SAUSA300_2554 (Sulfite reductase flavoprotein), Staphylococcus aureus

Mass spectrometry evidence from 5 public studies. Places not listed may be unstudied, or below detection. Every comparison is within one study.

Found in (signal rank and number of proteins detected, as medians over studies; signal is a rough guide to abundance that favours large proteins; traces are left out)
• cultured cells — no. 920 of 1700 (4 studies, 670 to 1100)

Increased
• 500 µM 2,2-dipyridyl (6 h) vs untreated — Staphylococcus aureus USA300 LAC wild-type cells grown in TSB — 3.6-fold (n=3)
• 6 µM L15 (5 h) vs DMSO — Staphylococcus aureus USA300 Lac (JE2) cells — 2.8-fold (n=4)
• growth on bovine serum vs growth on BHI — Staphylococcus aureus JE2 (MRSA) cultures grown on agar — 15-fold (n=5)

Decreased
• growth in milk vs growth on bovine serum — Staphylococcus aureus JE2 (MRSA) cultures grown on agar — 13-fold (n=5)